NQO2, Ribosyldihydronicotinamide dehydrogenase [quinone] in Homo sapiens [P16083] (entries 1 to 299 of 598)

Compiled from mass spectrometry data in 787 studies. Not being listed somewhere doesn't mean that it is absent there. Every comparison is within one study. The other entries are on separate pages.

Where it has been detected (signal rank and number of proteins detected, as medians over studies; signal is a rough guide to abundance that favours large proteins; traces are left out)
  kidney tubulointerstitium: no. 420 of 6800 (1 study)
  kidney cortex: no. 440 of 4600 (2 studies, 230 to 650)
  dermal interstitial fluid: no. 250 of 1300 (1 study)
  kidney: no. 380 of 2500 (9 studies, middle half 250 to 790)
  mammary xenograft tumor (Homo sapiens with Mus musculus): no. 680 of 8100 (1 study)
  primary hepatocytes: no. 580 of 4900 (3 studies, 470 to 860)
  articular chondrocytes: no. 740 of 7200 (1 study)
  left atrium: no. 750 of 5300 (1 study)
  vertebral bone marrow: no. 290 of 760 (1 study)
  blood neutrophils: no. 690 of 3900 (8 studies, middle half 510 to 910)
  H4 neuroglioma cells: no. 650 of 3500 (1 study)
  H1944 cells: no. 580 of 2700 (1 study)
  lymph node perfusate: no. 430 of 1500 (1 study)
  choroid plexus organoids: no. 900 of 6300 (1 study)
  adrenal gland: no. 970 of 6300 (3 studies, 830 to 1400)
  sweat: no. 380 of 920 (2 studies, 370 to 390)
  hepatocytes: no. 750 of 3500 (7 studies, 470 to 1200)
  neutrophils: no. 680 of 2900 (5 studies, 490 to 1500)
  ocular surface: no. 510 of 1600 (1 study)
  red blood cells: no. 340 of 690 (2 studies, 300 to 390)
  tubulointerstitium: no. 470 of 1300 (1 study)
  glomerulus: no. 580 of 1800 (3 studies, 470 to 1200)
  gingival crevicular fluid: no. 400 of 880 (1 study)
  patient-derived tumoroids: no. 1100 of 6600 (1 study)
  liver spheroids: no. 1100 of 5900 (1 study)
  right ventricle myocardium: no. 710 of 2600 (1 study)
  aortic valve: no. 860 of 3800 (1 study)
  cartilage chondrocytes: no. 770 of 3100 (1 study)
  liver: no. 960 of 4700 (19 studies, middle half 810 to 1200)
  H460 cells: no. 970 of 4800 (2 studies, 500 to 1400)
  SK-OV-3 cells: no. 940 of 4400 (4 studies, 690 to 1800)
  adrenal medulla: no. 740 of 2400 (1 study)
  frontal cortex: no. 910 of 3700 (5 studies, 790 to 1400)
  saliva: no. 420 of 780 (6 studies, 290 to 540)
  brown adipocytes: no. 840 of 3100 (1 study)
  liver metastasis: no. 1300 of 7000 (1 study)
  anus: no. 780 of 2600 (1 study)
  medulla oblongata: no. 830 of 2900 (1 study)
  type 1 skeletal muscle fibers: no. 670 of 1900 (1 study)
  adipocytes: no. 960 of 3700 (2 studies, 780 to 1200)
  Huh1 cells: no. 1200 of 5900 (2 studies, 1200 to 1300)
  prostate cancer cells: no. 1600 of 9600 (1 study)
  GP2d cells: no. 1300 of 6200 (1 study)
  endometrium: no. 1000 of 4000 (1 study)
  dorsolateral prefrontal cortex: no. 900 of 2800 (1 study)
  right atrium: no. 1200 of 5200 (2 studies, 720 to 1700)
  bile: no. 770 of 2000 (2 studies, 750 to 790)
  premotor cortex: no. 1000 of 3700 (1 study)
  soleus muscle: no. 1200 of 4700 (2 studies, 1000 to 1300)
  myocardium: no. 920 of 2800 (1 study)
  iPSC-derived macrophages: no. 1500 of 7200 (2 studies, 1300 to 1600)
  prefrontal cortex: no. 1200 of 5100 (2 studies, 400 to 2100)
  tear fluid: no. 960 of 3000 (5 studies, 640 to 1500)
  OV81.2 cells: no. 1500 of 7200 (1 study)
  heart left ventricle: no. 1200 of 4300 (4 studies, 470 to 1700)
  hepatocyte spheroids: no. 1000 of 3200 (3 studies, 800 to 1500)
  prostate cancer organoids: no. 1500 of 7100 (1 study)
  subcutaneous adipose tissue: no. 1000 of 3100 (4 studies, 450 to 1400)
  NT2-D1 cells: no. 1300 of 4800 (1 study)
  skeletal muscle fibers: no. 890 of 2400 (5 studies, 370 to 1400)
  gingival crevicular fluid (Homo sapiens with microbial community): no. 910 of 2500 (1 study)
  brainstem: no. 1200 of 4000 (1 study)
  type 2 skeletal muscle fibers: no. 810 of 1900 (1 study)
  BT12 cells: no. 920 of 2400 (1 study)
  skeletal muscle: no. 880 of 2200 (15 studies, middle half 780 to 1300)
  AGS cells: no. 1400 of 5300 (3 studies, 1200 to 1700)
  wound fluid: no. 520 of 750 (1 study)
  visceral adipose tissue: no. 910 of 2300 (3 studies, 590 to 1200)
  K562 cells: no. 1500 of 5900 (22 studies, middle half 980 to 1900)
  retinal pigment epithelium: no. 1600 of 7100 (1 study)
  prostate: no. 970 of 2500 (3 studies, 760 to 3000)
  substantia nigra: no. 1400 of 5000 (2 studies, 980 to 1800)
  cultured adipocytes: no. 1500 of 6000 (1 study)
  VL-17A cells: no. 1600 of 6100 (1 study)
  synovial fibroblasts: no. 1500 of 6000 (1 study)
  bronchoalveolar lavage fluid: no. 890 of 2000 (3 studies, 620 to 2800)
  synovial membrane: no. 1700 of 7000 (1 study)
  cerebral cortex: no. 1500 of 5500 (5 studies, 1200 to 1900)
  A2780 cells: no. 1700 of 7300 (3 studies, 1300 to 3000)
  glomeruli: no. 1300 of 4000 (2 studies, 1200 to 1300)
  SKOV3-IP1 cells: no. 1600 of 6300 (1 study)
  UPMD2 cells: no. 1100 of 3200 (1 study)
  intestinal organoid monolayers (Homo sapiens with microbial community): no. 1600 of 6300 (1 study)
  DLD-1 cells: no. 1900 of 8900 (3 studies, 1500 to 2500)
  bone marrow reticulocytes: no. 870 of 1700 (1 study)
  uterine fluid: no. 1000 of 2400 (1 study)
  mitral valve: no. 1200 of 3000 (1 study)
  parietal cortex: no. 1300 of 3700 (1 study)
  retina: no. 1400 of 4100 (2 studies, 910 to 1800)
  IGROV1 cells: no. 1600 of 5200 (1 study)
  RKO cells: no. 1700 of 5900 (7 studies, 1100 to 2400)
  pancreatic stellate cells: no. 1400 of 4200 (1 study)
  SK-MEL-239 cells: no. 1500 of 4700 (1 study)
  white matter: no. 1300 of 3600 (3 studies, 1200 to 2100)
  RERF-LC-KJ cells: no. 1300 of 3300 (1 study)
  LM3 cells: no. 1600 of 5300 (1 study)
  meningioma: no. 1000 of 2100 (1 study)
  skin fibroblasts: no. 1400 of 4100 (6 studies, 970 to 2200)
  iPSC-derived midbrain dopaminergic neurons: no. 1800 of 6800 (2 studies, 1400 to 2200)
  CHLA-266 cells: no. 1200 of 2700 (1 study)
  stratum corneum: no. 1300 of 3500 (1 study)
  reticulocytes: no. 770 of 1200 (1 study)
  left ventricle myocardium: no. 1200 of 2700 (2 studies, 1000 to 1400)
  urine: no. 1000 of 2100 (6 studies, 560 to 1700)
  heart: no. 1400 of 3500 (4 studies, 780 to 2100)
  cerebellar cortex: no. 890 of 1500 (1 study)
  MDA-MB-468 cells: no. 1600 of 4800 (4 studies, 1300 to 2000)
  exocrine pancreas: no. 1800 of 5800 (2 studies, 1600 to 1900)
  differentiated neurons: no. 1300 of 3200 (1 study)
  22Rv1 cells: no. 1700 of 5100 (8 studies, middle half 1300 to 1800)
  lentoid bodies: no. 2200 of 8700 (1 study)
  left ventricle: no. 1600 of 5000 (5 studies, 630 to 2900)
  urinary bladder: no. 1600 of 4600 (1 study)
  MEG-01 cells: no. 2000 of 7300 (2 studies, 1800 to 2200)
  vertebra: no. 1800 of 5700 (1 study)
  UPMM3 cells: no. 1400 of 3200 (1 study)
  HepaRG cells: no. 1000 of 1900 (2 studies, 960 to 1100)
  coronary artery smooth muscle cells: no. 1400 of 3600 (2 studies, 1400 to 1500)
  motor cortex: no. 1300 of 3000 (1 study)
  monocyte-derived dendritic cells: no. 1100 of 2100 (1 study)
  UPMM2 cells: no. 1300 of 3000 (1 study)
  breast tumor: no. 1700 of 4900 (3 studies, 1300 to 4500)
  hippocampus: no. 1600 of 4100 (4 studies, 950 to 2200)
  occipital cortex: no. 1500 of 3800 (1 study)
  skull: no. 1700 of 5100 (1 study)
  iPSC-derived microglia: no. 1700 of 4800 (4 studies, 1000 to 4100)
  iris: no. 1300 of 2800 (1 study)
  skin-derived mast cells: no. 1600 of 4100 (1 study)
  iPSC-derived cardiomyocytes: no. 2000 of 6200 (5 studies, 1400 to 3400)
  H1792 cells: no. 1300 of 2900 (1 study)
  pelvis: no. 1800 of 5400 (1 study)
  low-density neutrophils: no. 1400 of 3200 (1 study)
  mobilized peripheral blood CD34+ cells: no. 2300 of 8300 (1 study)
  GAMG cells: no. 2100 of 7000 (2 studies, 2000 to 2200)
  cerebellum: no. 1500 of 3700 (5 studies, 1100 to 1700)
  fibroblasts: no. 1700 of 4700 (2 studies, 780 to 2600)
  HCT-15 cells: no. 1900 of 5900 (2 studies, 1700 to 2200)
  A431 cells: no. 2000 of 6200 (2 studies, 1700 to 2300)
  sputum: no. 1300 of 2600 (1 study)
  left atrial appendage: no. 1200 of 2200 (1 study)
  intestinal epithelial cell monolayers: no. 1900 of 5500 (1 study)
  pancreas: no. 2000 of 6200 (3 studies, 1700 to 2600)
  temporal artery: no. 1700 of 4200 (1 study)
  iPS cells: no. 2200 of 7100 (2 studies, 2000 to 2400)
  entorhinal cortex: no. 1800 of 4800 (1 study)
  MIA PaCa-2 cells: no. 1900 of 5200 (11 studies, middle half 1500 to 2400)
  epithelium overlying fibroblastic foci: no. 1300 of 2500 (1 study)
  NCI-H1975 cells: no. 2300 of 7900 (1 study)
  Panc-1 cells: no. 2000 of 6200 (6 studies, 1300 to 2900)
  glioblastoma cells: no. 2100 of 6800 (4 studies, 1900 to 2600)
  peripheral blood mononuclear cells: no. 2100 of 6300 (3 studies, 1800 to 2700)
  femoral artery: no. 1600 of 3600 (1 study)
  muscle-tendon tissue: no. 1400 of 3000 (1 study)
  macrophages: no. 1600 of 3900 (1 study)
  MUTZ-3 cells: no. 1700 of 4200 (1 study)
  dermal fibroblasts: no. 2000 of 5700 (5 studies, 1800 to 3800)
  brain: no. 1800 of 4700 (5 studies, 610 to 4300)
  CA1 region of hippocampus: no. 1900 of 5300 (1 study)
  OE19 cells: no. 1500 of 3200 (1 study)
  iPSC-derived neurons: no. 2400 of 8100 (3 studies, 1100 to 3200)
  platelets: no. 1500 of 3300 (4 studies, 1400 to 2400)
  neuroepithelial stem cells: no. 1500 of 3200 (1 study)
  bone marrow mesenchymal stromal cells: no. 1900 of 4800 (2 studies, 1600 to 2200)
  pancreatic cancer cells: no. 2200 of 7000 (2 studies, 1700 to 2800)
  SW1463 cells: no. 2500 of 8600 (1 study)
  RPE1 cells: no. 1900 of 5100 (2 studies, 1800 to 2100)
  surgical drain fluid: no. 1100 of 1700 (1 study)
  MV4-11 cells: no. 2300 of 7000 (4 studies, 1700 to 3700)
  pancreatic stroma: no. 2000 of 5300 (1 study)
  jejunal mucosa: no. 2200 of 6400 (1 study)
  sperm: no. 1900 of 5000 (3 studies, 1100 to 4600)
  UMRC-2 cells: no. 1300 of 2400 (1 study)
  urothelial tumor cells: no. 1700 of 3700 (1 study)
  sonicate fluid: no. 1200 of 1900 (2 studies, 620 to 1800)
  kidney tubules: no. 1900 of 5000 (1 study)
  enteroids: no. 2200 of 6300 (1 study)
  DU145 cells: no. 2200 of 6200 (2 studies, 2000 to 2400)
  liver endothelial cells: no. 2600 of 8400 (1 study)
  MDA-MB-231 cells: no. 2100 of 5600 (21 studies, middle half 1900 to 2400)
  induced pluripotent stem cells: no. 2500 of 7700 (13 studies, middle half 2200 to 3100)
  A549-hACE2 cells: no. 2300 of 6700 (1 study)
  LS1034 cells: no. 2500 of 7900 (1 study)
  Huh7 xenograft tumor (Homo sapiens with Mus musculus): no. 1900 of 4400 (1 study)
  SaOS-2 cells: no. 2100 of 5400 (2 studies, 2000 to 2200)
  bone marrow plasma cells: no. 1900 of 4400 (2 studies, 1800 to 2000)
  A549-hACE2 cells (Homo sapiens with Severe acute respiratory syndrome coronavirus 2): no. 2300 of 6700 (1 study)
  A549 cells: no. 2300 of 6500 (23 studies, middle half 2100 to 3100)
  cerebral organoids: no. 2300 of 6100 (5 studies, 1300 to 4200)
  colorectal cancer organoids: no. 2300 of 6300 (2 studies, 2200 to 2400)
  skeletal muscle myotubes: no. 1700 of 3600 (1 study)
  SK-MEL-2 cells: no. 2400 of 6600 (1 study)
  BLM cells: no. 2600 of 7700 (1 study)
  CD8+ CAR-T cells: no. 2300 of 6400 (1 study)
  BT-474 cells: no. 2300 of 6100 (3 studies, 1600 to 2500)
  carotid atherosclerotic plaque: no. 1600 of 3000 (2 studies, 950 to 2300)
  pancreatic tumor: no. 1500 of 2600 (1 study)
  PANC-1 and stellate cell co-culture: no. 1300 of 2000 (1 study)
  small airway: no. 1500 of 2600 (1 study)
  perirhinal cortex: no. 2100 of 4900 (1 study)
  C3A cells: no. 1800 of 3400 (1 study)
  T cells: no. 1600 of 2800 (3 studies, 990 to 1600)
  NCI-H2030 cells: no. 2300 of 5600 (2 studies, 1600 to 2900)
  skin: no. 1800 of 3400 (7 studies, 570 to 2200)
  head and neck squamous cell carcinoma tumor: no. 2900 of 9200 (1 study)
  temporal lobe: no. 1900 of 3800 (1 study)
  pancreatic cancer cell lines: no. 1800 of 3500 (1 study)
  carotid artery: no. 1400 of 2200 (1 study)
  melanoma tumor: no. 1600 of 2700 (1 study)
  right atrial appendage: no. 1900 of 3900 (1 study)
  transplanted colon organoids: no. 2500 of 6700 (1 study)
  dental pulp stem cells: no. 2000 of 4400 (1 study)
  Jurkat cells: no. 2500 of 6500 (14 studies, middle half 1700 to 2900)
  cholangiocytes: no. 2700 of 7500 (1 study)
  CCRF-CEM cells: no. 1900 of 3600 (1 study)
  A549-ACE2 cells (Homo sapiens with Severe acute respiratory syndrome coronavirus 2): no. 2300 of 5400 (2 studies)
  CD8+ T cells: no. 1500 of 2100 (1 study)
  teratoma: no. 1900 of 3400 (1 study)
  LPS141 cells: no. 2600 of 6600 (1 study)
  monocytes: no. 1700 of 3000 (3 studies, 1700 to 2000)
  urothelial tumoroids: no. 2000 of 3800 (1 study)
  A549 cells (Homo sapiens with Influenza B virus): no. 2300 of 5300 (1 study)
  HepG2 cells: no. 2600 of 6700 (17 studies, middle half 2300 to 2900)
  testis: no. 2400 of 5700 (1 study)
  DKFZ-BT66 cells: no. 2400 of 5700 (1 study)
  meninges: no. 1800 of 3100 (1 study)
  MOLM-13 cells: no. 2600 of 6600 (2 studies, 2000 to 3200)
  A431/CCKBR cells: no. 1900 of 3500 (1 study)
  cardiac fibroblasts: no. 2000 of 3900 (1 study)
  interventricular septum: no. 2400 of 5400 (1 study)
  tonsil: no. 1900 of 3600 (2 studies, 1400 to 2400)
  esophagus: no. 1500 of 2100 (1 study)
  foreskin fibroblasts: no. 2700 of 7200 (1 study)
  BJ-5ta cells: no. 2600 of 6400 (1 study)
  MDA-MB-231-LM2 cells: no. 2400 of 5600 (1 study)
  H441 cells: no. 2900 of 7700 (2 studies, 2700 to 3000)
  iPSC-derived retinal pigment epithelium: no. 2800 of 7600 (1 study)
  pancreatic islets: no. 2500 of 5800 (2 studies, 2400 to 2500)
  A549-ACE2 cells (Homo sapiens with Severe acute respiratory syndrome-related coronavirus): no. 2500 of 5700 (1 study)
  honeycomb cyst airway: no. 1900 of 3500 (1 study)
  epidermal keratinocytes: no. 1900 of 3400 (2 studies, 1200 to 2600)
  iPSC-derived cardiac cells: no. 2700 of 6800 (1 study)
  exocrine pancreas parenchyma: no. 2500 of 5900 (1 study)
  monocytes (Homo sapiens with Zika virus): no. 1800 of 2800 (1 study)
  dental plaque (microbial community with Homo sapiens): no. 1600 of 2500 (1 study)
  A549-ACE2 cells: no. 2400 of 5400 (2 studies)
  HGEK-16 gingival keratinocytes (Homo sapiens with Aggregatibacter aphrophilus): no. 1900 of 3300 (1 study)
  cardiac organoids: no. 2400 of 5200 (2 studies, 2100 to 2700)
  valve interstitial cells: no. 2900 of 7600 (1 study)
  HL-60 cells: no. 2100 of 3800 (1 study)
  Caco-2 cells: no. 2400 of 5200 (5 studies, 260 to 4400)
  QBI-293 cells: no. 2800 of 7000 (1 study)
  NCI-H838 cells: no. 1900 of 3100 (1 study)
  NB1 cells: no. 3100 of 8300 (2 studies, 2800 to 3400)
  iPSC-derived myoblasts: no. 2600 of 5700 (1 study)
  hippocampal graft (Homo sapiens with Mus musculus): no. 3000 of 7600 (1 study)
  coronary artery endothelial cells: no. 2400 of 4800 (1 study)
  luminal progenitor cells: no. 2600 of 5800 (1 study)
  HT-29 cells: no. 3100 of 8300 (4 studies, 2600 to 4000)
  H1299 cells: no. 3000 of 7500 (2 studies, 1900 to 4000)
  leukemic stem/progenitor cells: no. 3000 of 7800 (1 study)
  high-grade glioma: no. 2300 of 4600 (1 study)
  iPSC-derived astrocytes (Homo sapiens with JC polyomavirus): no. 3000 of 7600 (1 study)
  HGEK-16 gingival keratinocytes (Homo sapiens with Aggregatibacter aphrophilus with Aggregatibacter actinomycetemcomitans): no. 2000 of 3300 (1 study)
  monocyte-derived macrophages: no. 2600 of 5700 (4 studies, 1300 to 3700)
  brain microvascular endothelial cells: no. 2500 of 5300 (3 studies, 2200 to 3200)
  ovarian clear cell carcinoma cells: no. 2700 of 6100 (1 study)
  adipose tissue mast cells: no. 1900 of 3000 (1 study)
  THP-1 cells: no. 2500 of 5100 (3 studies, 1500 to 3200)
  lung microvascular endothelial cells: no. 2400 of 4600 (1 study)
  NCI-H1568 cells: no. 3000 of 7200 (1 study)
  MRC-5 cells: no. 2700 of 5900 (1 study)
  GSC456 glioblastoma stem cells: no. 2900 of 7000 (1 study)
  olfactory bulb: no. 1900 of 3000 (2 studies, 1600 to 2300)
  dentate gyrus: no. 2500 of 4900 (1 study)
  anterior lens capsule: no. 2600 of 5500 (1 study)
  pheochromocytoma cells: no. 2100 of 3600 (1 study)
  lymphoma cell lines: no. 3400 of 9100 (1 study)
  RPMI 8226 cells: no. 2500 of 4900 (1 study)
  HEL cells: no. 2600 of 5500 (1 study)
  OMM2.5 cells: no. 2100 of 3400 (1 study)
  brain endothelial cells: no. 3300 of 8500 (1 study)
  melanoma: no. 3100 of 7300 (3 studies, 2900 to 3200)
  HepAD38 cells: no. 2400 of 4400 (1 study)
  A549 cells (Homo sapiens with Influenza A virus): no. 3000 of 7100 (4 studies, 2100 to 5900)
  colon mucosa: no. 2200 of 3700 (2 studies, 2100 to 2200)
  skin mast cells: no. 1900 of 2900 (1 study)
  cardiac endothelial cells: no. 3300 of 8400 (1 study)
  HSB-2 cells: no. 2100 of 3300 (1 study)
  MRC-5 cells (Homo sapiens with Simian adenovirus Y25 with Severe acute respiratory syndrome coronavirus 2): no. 2800 of 5900 (1 study)
  HFF-1 cells: no. 2500 of 4700 (4 studies, 1500 to 3500)
  iPSC-derived cardiomyocyte differentiation culture: no. 2400 of 4400 (1 study)
  kidney endothelial cells: no. 3300 of 8500 (1 study)
  diffuse intrinsic pontine glioma cells: no. 2200 of 3800 (1 study)
  embryoid bodies: no. 3100 of 7200 (1 study)
  U251 cells: no. 3000 of 6600 (2 studies, 2800 to 3200)
  Caco-2 cells (Homo sapiens with Severe acute respiratory syndrome coronavirus 2): no. 2700 of 5200 (3 studies, 2200 to 4400)
  H4 cells: no. 2700 of 5100 (1 study)
  iPSC-derived midbrain progenitor cells: no. 3000 of 6700 (1 study)
  SW480 cells: no. 3400 of 8500 (3 studies, 3200 to 4100)